Rfc2 Replication factor C subunit 2, Rattus norvegicus

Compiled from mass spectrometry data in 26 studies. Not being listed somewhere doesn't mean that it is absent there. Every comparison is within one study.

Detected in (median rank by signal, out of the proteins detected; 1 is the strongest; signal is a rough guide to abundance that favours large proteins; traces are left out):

• heart primordium — #1200 of 7200 (1 study)
• INS-1 832/13 cells — #1100 of 3200 (1 study)
• RCS cells — #1100 of 3400 (1 study)
• astrocytes — #1300 of 3700 (1 study)
• PC12 cells — #1300 of 3600 (3 studies, 1300 to 2300)
• primitive heart tube — #1800 of 7100 (1 study)
• thymus — #1400 of 3800 (1 study)
• spermatocytes — #1800 of 4300 (1 study)
• INS-1 cells — #1900 of 5000 (1 study)
• spleen — #1400 of 2600 (1 study)
• R28 cells — #1900 of 4200 (1 study)
• INS-1E cells — #2400 of 6300 (2 studies, 1700 to 3100)
• cultured neuronal cells — #2700 of 6300 (1 study)
• spermatids — #2200 of 4200 (1 study)
• testis — #1900 of 2900 (3 studies, 1900 to 3200)
• Sertoli cells — #2600 of 4400 (1 study)
• cardiomyocytes — #3100 of 5500 (1 study)
• liver — #3400 of 5600 (2 studies, 2700 to 4000)
• NR8383 cells — #4100 of 6000 (1 study)

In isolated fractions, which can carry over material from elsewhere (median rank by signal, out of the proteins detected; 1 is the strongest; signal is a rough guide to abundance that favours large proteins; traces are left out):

• INS-1E cells, membranes — #2000 of 9300 (1 study)

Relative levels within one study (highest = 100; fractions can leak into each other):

• fractions of INS-1E cells: membranes 100, nucleus 65, whole 58, cytoplasm 46

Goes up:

• neonatal rat ventricular myocytes in culture; Tbx18 transduction vs GFP transduction: 1.4-fold (n=5)

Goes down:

• angiotumoroids of primary rat breast tumor cells co-cultured with adipose-derived microvascular fragments in low-attachment culture vs spheroids of primary rat breast tumor cells grown in low-attachment culture; angiotumoroid (tumor cells plus microvascular fragments) vs tumor cell spheroid: 2.6-fold (n=4)
• membrane-enriched fraction of rat L6 myoblast cell line differentiated into myotubes; 1 day of differentiation vs undifferentiated myoblasts: 1.3-fold (n=3)
• membrane-enriched fraction of rat L6 myoblast cell line differentiated into myotubes; 3 days of differentiation vs undifferentiated myoblasts: 1.3-fold (n=3)
• membrane-enriched fraction of rat L6 myoblast cell line differentiated into myotubes; 7-day myotubes vs undifferentiated myoblasts: 1.4-fold (n=3)
• lungs of neonatal rats; bronchopulmonary dysplasia model with vehicle vs sham: quantified only in Sham (n=6)
• spinal cord of adult Sprague-Dawley rats; cryoapplication spinal cord injury site vs intact (15 h): 2.2-fold (n=2)

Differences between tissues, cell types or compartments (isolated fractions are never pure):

• Rattus norvegicus INS-1E cells; cytoplasm vs total lysate: 1.6-fold lower (n=3)